**Lung proteome of 4T1 tumour-bearing versus tumour-free BALB/c mice at the pre-metastatic stage**

Female BALB/c mice were given 4T1 tumours in a mammary fat pad; 4T1 is a mouse breast cancer line that metastasizes to the lung. On day 11, before metastases are established, the lungs of sham-irradiated tumour-bearing mice were compared with the lungs of healthy mice that carried no tumour. Distant tumours are known to prime the lung by recruiting bone-marrow-derived myeloid cells.

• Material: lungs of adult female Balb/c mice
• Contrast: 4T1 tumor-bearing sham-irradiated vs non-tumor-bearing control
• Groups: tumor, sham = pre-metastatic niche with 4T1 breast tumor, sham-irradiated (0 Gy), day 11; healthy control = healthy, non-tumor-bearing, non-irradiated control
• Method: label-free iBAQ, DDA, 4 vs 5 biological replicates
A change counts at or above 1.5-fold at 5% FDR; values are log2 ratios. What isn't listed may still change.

Of 3211 proteins tested, 29 were higher and 5 lower in “tumor, sham” than in “healthy control”.

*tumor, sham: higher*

| gene | description | log2 ratio |
| --- | --- | --- |
| Prtn3 | Myeloblastin | +5.0 |
| Cd177 | CD177 antigen | +4.6 |
| Mmp9 | Matrix metalloproteinase-9 | +4.4 |
| Faf2 | FAS-associated factor 2 | +3.8 |
| Ltf | Lactotransferrin | +3.6 |
| Ctsg | Cathepsin G | +3.0 |
| Camp | Cathelicidin antimicrobial peptide | +2.7 |
| S100a8 | Protein S100-A8 | +2.6 |
| Mki67 | Proliferation marker protein Ki-67 | +2.6 |
| Ngp | Neutrophilic granule protein | +2.4 |
| Mpo | Myeloperoxidase | +2.4 |
| Coq8a | Atypical kinase COQ8A, mitochondrial | +2.1 |
| Vrk1 | Serine/threonine-protein kinase VRK1 | +2.1 |
| Retnlg | Resistin-like gamma | +1.9 |
| Pkn1 | Serine/threonine-protein kinase N1 | +1.9 |
| Rps8 | Small ribosomal subunit protein eS8 | +1.8 |
| Arhgap45 | Rho GTPase-activating protein 45 | +1.8 |
| Cand2 | Cullin-associated NEDD8-dissociated protein 2 | +1.7 |
| U2af1 | Splicing factor U2AF 35 kDa subunit | +1.7 |
| Dtna | Dystrobrevin alpha | +1.6 |
| Rpl5 | Large ribosomal subunit protein uL18 | +1.6 |
| Srsf10 | Serine/arginine-rich splicing factor 10 | +1.6 |
| Rac2 | Ras-related C3 botulinum toxin substrate 2 | +1.5 |
| Pdcd6ip | Programmed cell death 6-interacting protein | +1.5 |
| Hnrnpc | Heterogeneous nuclear ribonucleoproteins C1/C2 | +1.5 |
| Itgb2 | Integrin beta-2 | +1.3 |
| Srsf5 | Serine/arginine-rich splicing factor 5 | +1.3 |
| Srsf1 | Serine/arginine-rich splicing factor 1 | +1.1 |
| Matr3 | Matrin-3 | +1.0 |

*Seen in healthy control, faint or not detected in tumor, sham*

| symbol | protein name | replicates detected |
| --- | --- | --- |
| Ebp | 3-beta-hydroxysteroid-Delta(8),Delta(7)-isomerase | 4/5 |
| Eif3k | Eukaryotic translation initiation factor 3 subunit K | 4/5 |
| Hdhd2 | Haloacid dehalogenase-like hydrolase domain-containing protein 2 | 4/5 |
| Magohb/Magoh | Protein mago nashi homolog 2 | 4/5 |
| Scrn2 | Secernin-2 | 5/5 |

The largest increases are in neutrophil granule proteins, such as proteinase 3, CD177, MMP9, lactotransferrin, cathepsin G, cathelicidin, S100A8 and myeloperoxidase, together with the leukocyte proteins Rac2 and Itgb2. This matches the neutrophil accumulation described for the pre-metastatic lung. It largely reflects an influx of cells rather than changes within lung cells, and the healthy mice received no tumour-cell injection.